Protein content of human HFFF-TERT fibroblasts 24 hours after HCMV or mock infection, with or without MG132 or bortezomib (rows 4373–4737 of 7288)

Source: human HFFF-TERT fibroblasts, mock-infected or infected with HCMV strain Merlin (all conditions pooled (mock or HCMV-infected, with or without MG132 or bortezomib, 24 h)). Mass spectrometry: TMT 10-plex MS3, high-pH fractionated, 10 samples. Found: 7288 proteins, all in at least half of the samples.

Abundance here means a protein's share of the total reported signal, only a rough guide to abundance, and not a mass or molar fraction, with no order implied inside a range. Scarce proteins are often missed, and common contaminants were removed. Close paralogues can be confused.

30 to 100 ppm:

| gene name | organism |
| --- | --- |
| AACS | Homo sapiens |
| AAGAB | Homo sapiens |
| ABCB7 | Homo sapiens |
| ABHD10 | Homo sapiens |
| ABRACL | Homo sapiens |
| ACADS | Homo sapiens |
| ACTBL2 | Homo sapiens |
| AGO3 | Homo sapiens |
| AGPAT3 | Homo sapiens |
| AIFM2 | Homo sapiens |
| AKT2 | Homo sapiens |
| ALDH3B1 | Homo sapiens |
| ANGPTL2 | Homo sapiens |
| ANK3 | Homo sapiens |
| ANKRD27 | Homo sapiens |
| ANKRD50 | Homo sapiens |
| APBB1 | Homo sapiens |
| APC | Homo sapiens |
| APPBP2 | Homo sapiens |
| APTX | Homo sapiens |
| ARID2 | Homo sapiens |
| ARIH2 | Homo sapiens |
| ARNT | Homo sapiens |
| ASCC1 | Homo sapiens |
| ASL | Homo sapiens |
| ATAT1 | Homo sapiens |
| ATG12 | Homo sapiens |
| ATP8B2 | Homo sapiens |
| AUP1 | Homo sapiens |
| AZI2 | Homo sapiens |
| BAG1 | Homo sapiens |
| BCKDK | Homo sapiens |
| BOD1 | Homo sapiens |
| BRD1 | Homo sapiens |
| BUB1B | Homo sapiens |
| C2orf76 | Homo sapiens |
| CAMK1 | Homo sapiens |
| CARHSP1 | Homo sapiens |
| CASP8AP2 | Homo sapiens |
| CAVIN2 | Homo sapiens |
| CCDC134 | Homo sapiens |
| CCNB1 | Homo sapiens |
| CCZ1B | Homo sapiens |
| CDC123 | Homo sapiens |
| CDC6 | Homo sapiens |
| CDH6 | Homo sapiens |
| CDK1 | Homo sapiens |
| CDK4 | Homo sapiens |
| CDK7 | Homo sapiens |
| CDR2L | Homo sapiens |
| CEP44 | Homo sapiens |
| CERCAM | Homo sapiens |
| CETN2 | Homo sapiens |
| CFAP20 | Homo sapiens |
| CHD7 | Homo sapiens |
| CHEK1 | Homo sapiens |
| CIAO2B | Homo sapiens |
| CLCN7 | Homo sapiens |
| CLU | Homo sapiens |
| CNST | Homo sapiens |
| CNTNAP1 | Homo sapiens |
| COL4A1 | Homo sapiens |
| COL5A3 | Homo sapiens |
| COMMD2 | Homo sapiens |
| COPZ1 | Homo sapiens |
| COQ3 | Homo sapiens |
| COX7A2L | Homo sapiens |
| CRIP1 | Homo sapiens |
| CSNK1G3 | Homo sapiens |
| CSTF1 | Homo sapiens |
| CSTF2 | Homo sapiens |
| CYP4V2 | Homo sapiens |
| CYTH3 | Homo sapiens |
| DCAF8 | Homo sapiens |
| DCBLD1 | Homo sapiens |
| DCHS1 | Homo sapiens |
| DCP1A | Homo sapiens |
| DCUN1D5 | Homo sapiens |
| DDX55 | Homo sapiens |
| DENND3 | Homo sapiens |
| DHFR | Homo sapiens |
| DHFR2 | Homo sapiens |
| DHX33 | Homo sapiens |
| DIABLO | Homo sapiens |
| DNAAF5 | Homo sapiens |
| DNAJC15 | Homo sapiens |
| DNAJC25 | Homo sapiens |
| DOK1 | Homo sapiens |
| DPYSL5 | Homo sapiens |
| DYNLT1 | Homo sapiens |
| E2F3 | Homo sapiens |
| EIF2AK3 | Homo sapiens |
| EIF2B5 | Homo sapiens |
| EIF4ENIF1 | Homo sapiens |
| ELMOD2 | Homo sapiens |
| EPHB2 | Homo sapiens |
| EVI5L | Homo sapiens |
| EXOSC6 | Homo sapiens |
| EZH2 | Homo sapiens |
| F3 | Homo sapiens |
| FAM32A | Homo sapiens |
| FAM76B | Homo sapiens |
| FDX2 | Homo sapiens |
| FGFR1OP2 | Homo sapiens |
| FLCN | Homo sapiens |
| FLT4 | Homo sapiens |
| FNIP1 | Homo sapiens |
| FOSL1 | Homo sapiens |
| GALNT10 | Homo sapiens |
| GATC | Homo sapiens |
| gB | Human cytomegalovirus |
| GEMIN4 | Homo sapiens |
| GIGYF1 | Homo sapiens |
| GJA1 | Homo sapiens |
| GLA | Homo sapiens |
| GNB4 | Homo sapiens |
| GNL3L | Homo sapiens |
| GOLPH3L | Homo sapiens |
| GPALPP1 | Homo sapiens |
| GPATCH11 | Homo sapiens |
| GRB10 | Homo sapiens |
| GSTM4 | Homo sapiens |
| GTF2H2C | Homo sapiens |
| GUSB | Homo sapiens |
| HARS2 | Homo sapiens |
| HECTD4 | Homo sapiens |
| HIRA | Homo sapiens |
| HPS3 | Homo sapiens |
| IFI35 | Homo sapiens |
| IFT74 | Homo sapiens |
| IMP4 | Homo sapiens |
| INO80 | Homo sapiens |
| INPP5B | Homo sapiens |
| INTS1 | Homo sapiens |
| INTS6 | Homo sapiens |
| IP6K1 | Homo sapiens |
| IRF2BP2 | Homo sapiens |
| JMJD1C | Homo sapiens |
| JMJD6 | Homo sapiens |
| JMY | Homo sapiens |
| JUP | Homo sapiens |
| KAT7 | Homo sapiens |
| KAT8 | Homo sapiens |
| KCNAB2 | Homo sapiens |
| KIF2C | Homo sapiens |
| KMT2D | Homo sapiens |
| L3HYPDH | Homo sapiens |
| LATS1 | Homo sapiens |
| LHPP | Homo sapiens |
| LIG4 | Homo sapiens |
| LLPH | Homo sapiens |
| LMBRD2 | Homo sapiens |
| LRRC8C | Homo sapiens |
| LXN | Homo sapiens |
| LYRM4 | Homo sapiens |
| LYST | Homo sapiens |
| MADD | Homo sapiens |
| MAN1A2 | Homo sapiens |
| MAN2B2 | Homo sapiens |
| MAPKAP1 | Homo sapiens |
| MBD3 | Homo sapiens |
| MCUB | Homo sapiens |
| MCUR1 | Homo sapiens |
| MDK | Homo sapiens |
| MED17 | Homo sapiens |
| MED25 | Homo sapiens |
| MED29 | Homo sapiens |
| MED6 | Homo sapiens |
| MEF2D | Homo sapiens |
| MEMO1 | Homo sapiens |
| METTL1 | Homo sapiens |
| METTL16 | Homo sapiens |
| MGST3 | Homo sapiens |
| MORC3 | Homo sapiens |
| MOSPD1 | Homo sapiens |
| MRPL12 | Homo sapiens |
| MRPL14 | Homo sapiens |
| MRPL19 | Homo sapiens |
| MRPL4 | Homo sapiens |
| MRPL50 | Homo sapiens |
| MRPL58 | Homo sapiens |
| MRPS26 | Homo sapiens |
| MTMR12 | Homo sapiens |
| MTX1 | Homo sapiens |
| MYO1D | Homo sapiens |
| MYO9A | Homo sapiens |
| NAA16 | Homo sapiens |
| NBEA | Homo sapiens |
| NCOA5 | Homo sapiens |
| NDUFAF4 | Homo sapiens |
| NDUFAF7 | Homo sapiens |
| NEK3 | Homo sapiens |
| NENF | Homo sapiens |
| NFE2L1 | Homo sapiens |
| NFX1 | Homo sapiens |
| NOB1 | Homo sapiens |
| NOL6 | Homo sapiens |
| NOP16 | Homo sapiens |
| NOP9 | Homo sapiens |
| NQO2 | Homo sapiens |
| NSMCE1 | Homo sapiens |
| NT5DC2 | Homo sapiens |
| NT5DC3 | Homo sapiens |
| NTAN1 | Homo sapiens |
| NTMT1 | Homo sapiens |
| NTPCR | Homo sapiens |
| NUDT16L1 | Homo sapiens |
| NUP37 | Homo sapiens |
| NUP43 | Homo sapiens |
| NUP62 | Homo sapiens |
| OLFML3 | Homo sapiens |
| ORC6 | Homo sapiens |
| OSBPL10 | Homo sapiens |
| PALS2 | Homo sapiens |
| PAN3 | Homo sapiens |
| PANK3 | Homo sapiens |
| PCDH18 | Homo sapiens |
| PCLAF | Homo sapiens |
| PDZD8 | Homo sapiens |
| PFKFB2 | Homo sapiens |
| PHF1 | Homo sapiens |
| PHF8 | Homo sapiens |
| PHLDA2 | Homo sapiens |
| PIGG | Homo sapiens |
| PIK3CB | Homo sapiens |
| PIK3R2 | Homo sapiens |
| PLAT | Homo sapiens |
| PLCXD3 | Homo sapiens |
| PLEKHG2 | Homo sapiens |
| PLEKHO1 | Homo sapiens |
| POLD3 | Homo sapiens |
| POLDIP2 | Homo sapiens |
| POLE3 | Homo sapiens |
| POLK | Homo sapiens |
| POLR2K | Homo sapiens |
| PPP1R13L | Homo sapiens |
| PPP1R2 | Homo sapiens |
| PPP2R5A | Homo sapiens |
| PPP6R2 | Homo sapiens |
| PRKCB | Homo sapiens |
| PRKCG | Homo sapiens |
| PRMT3 | Homo sapiens |
| PRNP | Homo sapiens |
| PRUNE1 | Homo sapiens |
| PSD3 | Homo sapiens |
| PTS | Homo sapiens |
| PUDP | Homo sapiens |
| PUS7L | Homo sapiens |
| PWWP2A | Homo sapiens |
| QRICH1 | Homo sapiens |
| QRSL1 | Homo sapiens |
| R3HCC1L | Homo sapiens |
| R3HDM1 | Homo sapiens |
| RABL2B | Homo sapiens |
| RABL3 | Homo sapiens |
| RANBP9 | Homo sapiens |
| RBMS3 | Homo sapiens |
| RBPJ | Homo sapiens |
| RC3H1 | Homo sapiens |
| RDH14 | Homo sapiens |
| RGS10 | Homo sapiens |
| RGS19 | Homo sapiens |
| RIN3 | Homo sapiens |
| RNASEH2A | Homo sapiens |
| RNASET2 | Homo sapiens |
| RNF11 | Homo sapiens |
| RNF14 | Homo sapiens |
| RPA2 | Homo sapiens |
| RPF2 | Homo sapiens |
| RPP40 | Homo sapiens |
| RPS6KA2 | Homo sapiens |
| RRAGC | Homo sapiens |
| RRAGD | Homo sapiens |
| SAV1 | Homo sapiens |
| SCO1 | Homo sapiens |
| SEC61G | Homo sapiens |
| SHARPIN | Homo sapiens |
| SHC3 | Homo sapiens |
| SIPA1L3 | Homo sapiens |
| SIRT2 | Homo sapiens |
| SIX5 | Homo sapiens |
| SLC1A4 | Homo sapiens |
| SLC20A2 | Homo sapiens |
| SLC30A5 | Homo sapiens |
| SLC35C2 | Homo sapiens |
| SLC38A1 | Homo sapiens |
| SLC7A1 | Homo sapiens |
| SLFN11 | Homo sapiens |
| SMIM20 | Homo sapiens |
| SMN1 | Homo sapiens |
| SMPDL3A | Homo sapiens |
| SMURF2 | Homo sapiens |
| SNCA | Homo sapiens |
| SNRPF | Homo sapiens |
| SNX7 | Homo sapiens |
| SPOCK1 | Homo sapiens |
| SRPX | Homo sapiens |
| SRSF8 | Homo sapiens |
| SSH1 | Homo sapiens |
| SSH3 | Homo sapiens |
| SSU72 | Homo sapiens |
| ST7 | Homo sapiens |
| STARD13 | Homo sapiens |
| STBD1 | Homo sapiens |
| STEEP1 | Homo sapiens |
| SUSD5 | Homo sapiens |
| SZRD1 | Homo sapiens |
| TACC3 | Homo sapiens |
| TAF2 | Homo sapiens |
| TAP1 | Homo sapiens |
| TBC1D13 | Homo sapiens |
| TCHP | Homo sapiens |
| TCIRG1 | Homo sapiens |
| TGFB1 | Homo sapiens |
| TIMM8A | Homo sapiens |
| TJAP1 | Homo sapiens |
| TMEM131 | Homo sapiens |
| TMEM230 | Homo sapiens |
| TMEM30A | Homo sapiens |
| TNFAIP3 | Homo sapiens |
| TP53I11 | Homo sapiens |
| TRABD | Homo sapiens |
| TRAM1 | Homo sapiens |
| TSEN34 | Homo sapiens |
| TSR3 | Homo sapiens |
| TTC39B | Homo sapiens |
| TTN | Homo sapiens |
| TUT4 | Homo sapiens |
| TYK2 | Homo sapiens |
| UBA7 | Homo sapiens |
| UBE2F | Homo sapiens |
| UBE3B | Homo sapiens |
| UBL4A | Homo sapiens |
| UBL5 | Homo sapiens |
| UBQLN2 | Homo sapiens |
| UL141 | Human cytomegalovirus |
| UL82 | Human cytomegalovirus |
| UL96 | Human cytomegalovirus |
| UL97 | Human cytomegalovirus |
| UPP1 | Homo sapiens |
| UQCRQ | Homo sapiens |
| US24 | Human cytomegalovirus |
| USP22 | Homo sapiens |
| USP33 | Homo sapiens |
| VAMP7 | Homo sapiens |
| VMA12 | Homo sapiens |
| VPS51 | Homo sapiens |
| VRK2 | Homo sapiens |
| VTI1B | Homo sapiens |
| WBP2 | Homo sapiens |
| WDR7 | Homo sapiens |
| WIPI2 | Homo sapiens |
| WNT5B | Homo sapiens |
| XIAP | Homo sapiens |
| XYLT1 | Homo sapiens |
| ZBTB40 | Homo sapiens |
| ZCCHC3 | Homo sapiens |
| ZDHHC20 | Homo sapiens |
| ZDHHC5 | Homo sapiens |
| ZER1 | Homo sapiens |
| ZFP36L1 | Homo sapiens |
| ZHX3 | Homo sapiens |
| ZMYND11 | Homo sapiens |
| ZNF451 | Homo sapiens |
| ZNF592 | Homo sapiens |